**Signal recognition particle sec65 subunit (NCU03485), Neurospora crassa**

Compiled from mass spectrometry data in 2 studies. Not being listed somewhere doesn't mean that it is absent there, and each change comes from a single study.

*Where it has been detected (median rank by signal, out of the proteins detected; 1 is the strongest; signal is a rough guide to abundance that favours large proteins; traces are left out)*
* cultured cells [rank 1400 of 2800 (1 study)]
* conidia [rank 1600 of 3600 (1 study)]
* mycelium [rank 2100 of 3600 (1 study)]